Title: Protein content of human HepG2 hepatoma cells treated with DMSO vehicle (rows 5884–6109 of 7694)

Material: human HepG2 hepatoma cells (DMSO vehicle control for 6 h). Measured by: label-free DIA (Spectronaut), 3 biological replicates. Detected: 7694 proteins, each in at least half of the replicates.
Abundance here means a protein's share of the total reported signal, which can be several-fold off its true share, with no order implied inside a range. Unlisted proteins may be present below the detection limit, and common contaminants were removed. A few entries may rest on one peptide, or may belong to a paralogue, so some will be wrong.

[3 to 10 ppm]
symbol,accession,protein name
AAGAB,Q6PD74,Alpha- and gamma-adaptin-binding protein p34
ABCA1,O95477,Phospholipid-transporting ATPase ABCA1
ABHD17B,Q5VST6,Alpha/beta hydrolase domain-containing protein 17B
ACVR1,Q04771,Activin receptor type-1
AFG1L,Q8WV93,AFG1-like ATPase
AKT1S1,Q96B36,Proline-rich AKT1 substrate 1
ANKRD13A,Q8IZ07,Ankyrin repeat domain-containing protein 13A
AP5Z1,O43299,AP-5 complex subunit zeta-1
APH1A,Q96BI3,Gamma-secretase subunit APH-1A
APOBEC3C,Q9NRW3,DNA dC->dU-editing enzyme APOBEC-3C
APOBEC3F,Q8IUX4,DNA dC->dU-editing enzyme APOBEC-3F
ARB2A,Q8WUF8,Cotranscriptional regulator ARB2A
ARK2N,Q96B23,Protein ARK2N
ARLN,Q8WVX3,Sarcoplasmic/endoplasmic reticulum calcium ATPase regulator ARLN
ARVCF,O00192,Splicing regulator ARVCF
ASB1,Q9Y576,Ankyrin repeat and SOCS box protein 1
ATF7,P17544,Cyclic AMP-dependent transcription factor ATF-7
ATG101,Q9BSB4,Autophagy-related protein 101
ATP9B,O43861,Probable phospholipid-transporting ATPase IIB
ATXN3,P54252,Ataxin-3
B4GALT4,O60513,"Beta-1,4-galactosyltransferase 4"
BAP1,Q92560,Ubiquitin carboxyl-terminal hydrolase BAP1
BPGM,P07738,Bisphosphoglycerate mutase
BRAP,Q7Z569,BRCA1-associated protein
BST2,Q10589,Bone marrow stromal antigen 2
C16orf87,Q6PH81,UPF0547 protein C16orf87
C18orf21,Q32NC0,UPF0711 protein C18orf21
C1orf198,Q9H425,Uncharacterized protein C1orf198
C1orf226,A1L170,Uncharacterized protein C1orf226
CABP7,Q86V35,Calcium-binding protein 7
CAMKK2,Q96RR4,Calcium/calmodulin-dependent protein kinase kinase 2
CASP4,P49662,Caspase-4
CCDC85C,A6NKD9,Coiled-coil domain-containing protein 85C
CCPG1,Q9ULG6,Cell cycle progression protein 1
CDC20,Q12834,Cell division cycle protein 20 homolog
CDR2,Q01850,Cerebellar degeneration-related protein 2
CEP350,Q5VT06,Centrosome-associated protein 350
CERS4,Q9HA82,Ceramide synthase 4
CFAP410,O43822,Cilia- and flagella-associated protein 410
CIDEB,Q9UHD4,Lipid transferase CIDEB
CLCN5,P51795,H(+)/Cl(-) exchange transporter 5
CLSTN3,Q9BQT9,Calsyntenin-3
COA1,Q9GZY4,Cytochrome c oxidase assembly factor 1 homolog
COMMD6,Q7Z4G1,COMM domain-containing protein 6
COQ8B,Q96D53,"Atypical kinase COQ8B, mitochondrial"
COQ9,O75208,"Ubiquinone biosynthesis protein COQ9, mitochondrial"
CRADD,P78560,Death domain-containing protein CRADD
CTU1,Q7Z7A3,Cytoplasmic tRNA 2-thiolation protein 1
DCBLD1,Q8N8Z6,"Discoidin, CUB and LCCL domain-containing protein 1"
DENND6A,Q8IWF6,Protein DENND6A
DERPC,P0CG12,Decreased expression in renal and prostate cancer protein
DHTKD1,Q96HY7,2-oxoadipate dehydrogenase complex component E1
DIAPH3,Q9NSV4,Protein diaphanous homolog 3
DOCK5,Q9H7D0,Dedicator of cytokinesis protein 5
DYRK1A,Q13627,Dual specificity tyrosine-phosphorylation-regulated kinase 1A
E2F3,O00716,Transcription factor E2F3
ECE1,P42892,Endothelin-converting enzyme 1
ELL2,O00472,RNA polymerase II elongation factor ELL2
EML3,Q32P44,Echinoderm microtubule-associated protein-like 3
EPN2,O95208,Epsin-2
ERBB3,P21860,Receptor tyrosine-protein kinase erbB-3
FAIM,Q9NVQ4,Fas apoptotic inhibitory molecule 1
FAM120C,Q9NX05,Constitutive coactivator of PPAR-gamma-like protein 2
FAM241B,Q96D05,Protein FAM241B
FANCI,Q9NVI1,Fanconi anemia group I protein
FARP2,O94887,"FERM, ARHGEF and pleckstrin domain-containing protein 2"
FBLIM1,Q8WUP2,Filamin-binding LIM protein 1
FBXO21,O94952,F-box only protein 21
FBXO4,Q9UKT5,F-box only protein 4
FBXO6,Q9NRD1,F-box only protein 6
FHIP1B,Q8N612,FHF complex subunit HOOK-interacting protein 1B
FHIP2A,Q5W0V3,FHF complex subunit HOOK interacting protein 2A
FLCN,Q8NFG4,Folliculin
FOXO3,O43524,Forkhead box protein O3
FPGS,Q05932,"Folylpolyglutamate synthase, mitochondrial"
FRA10AC1,Q70Z53,Protein FRA10AC1
GDAP2,Q9NXN4,Ganglioside-induced differentiation-associated protein 2
GEMIN6,Q8WXD5,Gem-associated protein 6
GET1,O00258,Guided entry of tail-anchored proteins factor 1
GFOD1,Q9NXC2,Glucose-fructose oxidoreductase domain-containing protein 1
GJB1,P08034,Gap junction beta-1 protein
GLCE,O94923,D-glucuronyl C5-epimerase
GNPTG,Q9UJJ9,N-acetylglucosamine-1-phosphotransferase subunit gamma
GPAT4,Q86UL3,Glycerol-3-phosphate acyltransferase 4
GSTCD,Q8NEC7,Glutathione S-transferase C-terminal domain-containing protein
HAUS8,Q9BT25,HAUS augmin-like complex subunit 8
HGSNAT,Q68CP4,Heparan-alpha-glucosaminide N-acetyltransferase
HHEX,Q03014,Hematopoietically-expressed homeobox protein HHEX
HMBOX1,Q6NT76,Homeobox-containing protein 1
HOMER1,Q86YM7,Homer protein homolog 1
HS6ST1,O60243,Heparan-sulfate 6-O-sulfotransferase 1
HYAL1,Q12794,Hyaluronidase-1
HYCC1,Q9BYI3,Hyccin
IL17RB,Q9NRM6,Interleukin-17 receptor B
IMMP1L,Q96LU5,Mitochondrial inner membrane protease subunit 1
INPP5B,P32019,"Type II inositol 1,4,5-trisphosphate 5-phosphatase"
IPO11,Q9UI26,Importin-11
IPO13,O94829,Importin-13
IRAK4,Q9NWZ3,Interleukin-1 receptor-associated kinase 4
ITFG1,Q8TB96,T-cell immunomodulatory protein
KANK2,Q63ZY3,KN motif and ankyrin repeat domain-containing protein 2
KCTD3,Q9Y597,BTB/POZ domain-containing protein KCTD3
KCTD9,Q7L273,BTB/POZ domain-containing protein KCTD9
KDM1B,Q8NB78,Lysine-specific histone demethylase 2
KDM6A,O15550,Lysine-specific demethylase 6A
KIDINS220,Q9ULH0,Kinase D-interacting substrate of 220 kDa
KIF18B,Q86Y91,Kinesin-like protein KIF18B
KLHL9,Q9P2J3,Kelch-like protein 9
KSR1,Q8IVT5,Kinase suppressor of Ras 1
LARP1B,Q659C4,La-related protein 1B
LHFPL2,Q6ZUX7,LHFPL tetraspan subfamily member 2 protein
LMTK2,Q8IWU2,Serine/threonine-protein kinase LMTK2
MAFF,Q9ULX9,Transcription factor MafF
MANEAL,Q5VSG8,"Glycoprotein endo-alpha-1,2-mannosidase-like protein"
MCL1,Q07820,Induced myeloid leukemia cell differentiation protein Mcl-1
MED11,Q9P086,Mediator of RNA polymerase II transcription subunit 11
MED27,Q6P2C8,Mediator of RNA polymerase II transcription subunit 27
METTL15,A6NJ78,12S rRNA N(4)-cytidine methyltransferase METTL15
METTL26,Q96S19,Methyltransferase-like 26
MFSD9,Q8NBP5,Major facilitator superfamily domain-containing protein 9
MICOS10,Q5TGZ0,MICOS complex subunit MIC10
MIXL1,Q9H2W2,Homeobox protein MIXL1
MLLT6,P55198,Protein AF-17
MTMR6,Q9Y217,"Phosphatidylinositol-3,5-bisphosphate 3-phosphatase MTMR6"
NAAA,Q02083,N-acylethanolamine-hydrolyzing acid amidase
NANP,Q8TBE9,N-acylneuraminate-9-phosphatase
NBEAL1,Q6ZS30,Neurobeachin-like protein 1
NBEAL2,Q6ZNJ1,Neurobeachin-like protein 2
NCOA2,Q15596,Nuclear receptor coactivator 2
NCOA4,Q13772,Nuclear receptor coactivator 4
NEDD1,Q8NHV4,Protein NEDD1
NEU4,Q8WWR8,Sialidase-4
NF2,P35240,Merlin
NOTUM,Q6P988,Palmitoleoyl-protein carboxylesterase NOTUM
NR5A1,Q13285,Steroidogenic factor 1
NTHL1,P78549,Endonuclease III-like protein 1
P2RX4,Q99571,P2X purinoceptor 4
PARL,Q9H300,"Presenilin-associated rhomboid-like protein, mitochondrial"
PDE4DIP,Q5VU43,Myomegalin
PDZD11,Q5EBL8,PDZ domain-containing protein 11
PET100,P0DJ07,"Protein PET100 homolog, mitochondrial"
PGM2L1,Q6PCE3,"Glucose 1,6-bisphosphate synthase"
PIK3AP1,Q6ZUJ8,Phosphoinositide 3-kinase adapter protein 1
PIK3CB,P42338,"Phosphatidylinositol 4,5-bisphosphate 3-kinase catalytic subunit beta isoform"
PIK3R2,O00459,Phosphatidylinositol 3-kinase regulatory subunit beta
PLEKHA8,Q96JA3,Pleckstrin homology domain-containing family A member 8
PMS2,P54278,Mismatch repair endonuclease PMS2
POLE2,P56282,DNA polymerase epsilon subunit 2
PPP1R3E,Q9H7J1,Protein phosphatase 1 regulatory subunit 3E
PRKAR1B,P31321,cAMP-dependent protein kinase type I-beta regulatory subunit
PRKD3,O94806,Serine/threonine-protein kinase D3
PROC,P04070,Vitamin K-dependent protein C
PRR12,Q9ULL5,Proline-rich protein 12
PRR15,Q8IV56,Proline-rich protein 15
PRSS8,Q16651,Prostasin
RAB3D,O95716,Ras-related protein Rab-3D
RBIS,Q8N0T1,Ribosomal biogenesis factor
RCBTB1,Q8NDN9,RCC1 and BTB domain-containing protein 1
RCOR2,Q8IZ40,REST corepressor 2
RNF13,O43567,E3 ubiquitin-protein ligase RNF13
RNF7,Q9UBF6,RING-box protein 2
SARG,Q9BW04,Specifically androgen-regulated gene protein
SAT2,Q96F10,Thialysine N-epsilon-acetyltransferase
SCAP,Q12770,Sterol regulatory element-binding protein cleavage-activating protein
SEC14L2,O76054,SEC14-like protein 2
SELENOO,Q9BVL4,"Protein adenylyltransferase SelO, mitochondrial"
SESN2,P58004,Sestrin-2
SFT2D1,Q8WV19,Vesicle transport protein SFT2A
SHARPIN,Q9H0F6,Sharpin
SIRT2,Q8IXJ6,NAD-dependent protein deacetylase sirtuin-2
SLC12A9,Q9BXP2,Solute carrier family 12 member 9
SLC19A3,Q9BZV2,Thiamine transporter 2
SLC25A21,Q9BQT8,Mitochondrial 2-oxodicarboxylate carrier
SLC25A42,Q86VD7,Mitochondrial coenzyme A transporter SLC25A42
SLC2A8,Q9NY64,"Solute carrier family 2, facilitated glucose transporter member 8"
SLC35A3,Q9Y2D2,UDP-N-acetylglucosamine transporter
SLC38A1,Q9H2H9,Sodium-coupled neutral amino acid symporter 1
SLC6A9,P48067,Sodium- and chloride-dependent glycine transporter 1
SMAD5,Q99717,Mothers against decapentaplegic homolog 5
SMG7,Q92540,Nonsense-mediated mRNA decay factor SMG7
SNUPN,O95149,Snurportin-1
SNX8,Q9Y5X2,Sorting nexin-8
ST3GAL6,Q9Y274,"Type 2 lactosamine alpha-2,3-sialyltransferase"
STK25,O00506,Serine/threonine-protein kinase 25
STX6,O43752,Syntaxin-6
SULF2,Q8IWU5,Extracellular sulfatase Sulf-2
TAB3,Q8N5C8,TGF-beta-activated kinase 1 and MAP3K7-binding protein 3
TAF9B,Q9HBM6,Transcription initiation factor TFIID subunit 9B
TDRD3,Q9H7E2,Tudor domain-containing protein 3
TGS1,Q96RS0,Trimethylguanosine synthase
TK2,O00142,"Thymidine kinase 2, mitochondrial"
TM4SF1,P30408,Transmembrane 4 L6 family member 1
TMEM179B,Q7Z7N9,Transmembrane protein 179B
TMEM259,Q4ZIN3,Membralin
TMEM51,Q9NW97,Transmembrane protein 51
TNIP1,Q15025,TNFAIP3-interacting protein 1
TPST1,O60507,Protein-tyrosine sulfotransferase 1
TSPAN7,P41732,Tetraspanin-7
TSPYL4,Q9UJ04,Testis-specific Y-encoded-like protein 4
TUBAL3,A6NHL2,Tubulin alpha chain-like 3
TUBB1,Q9H4B7,Tubulin beta-1 chain
TUBGCP6,Q96RT7,Gamma-tubulin complex component 6
TVP23B,Q9NYZ1,Golgi apparatus membrane protein TVP23 homolog B
TYW1,Q9NV66,S-adenosyl-L-methionine-dependent tRNA 4-demethylwyosine synthase TYW1
ULK3,Q6PHR2,Serine/threonine-protein kinase ULK3
UNC13B,O14795,Protein unc-13 homolog B
UTP23,Q9BRU9,rRNA-processing protein UTP23 homolog
VPS8,Q8N3P4,Vacuolar protein sorting-associated protein 8 homolog
VWA1,Q6PCB0,von Willebrand factor A domain-containing protein 1
VWA2,Q5GFL6,von Willebrand factor A domain-containing protein 2
WDR20,Q8TBZ3,WD repeat-containing protein 20
WDR41,Q9HAD4,WD repeat-containing protein 41
WDR45,Q9Y484,WD repeat domain phosphoinositide-interacting protein 4
WEE1,P30291,Wee1-like protein kinase
XYLT2,Q9H1B5,Xylosyltransferase 2
ZBTB10,Q96DT7,Zinc finger and BTB domain-containing protein 10
ZCCHC4,Q9H5U6,rRNA N(6)-adenosine-methyltransferase ZCCHC4
ZDHHC7,Q9NXF8,Palmitoyltransferase ZDHHC7
ZFAND3,Q9H8U3,AN1-type zinc finger protein 3
ZMAT3,Q9HA38,Zinc finger matrin-type protein 3
ZNF143,P52747,Zinc finger protein 143
ZNF148,Q9UQR1,Zinc finger protein 148
ZNF281,Q9Y2X9,Zinc finger protein 281
ZNF48,Q96MX3,Zinc finger protein 48
ZNHIT6,Q9NWK9,Box C/D snoRNA protein 1
ZWILCH,Q9H900,Protein zwilch homolog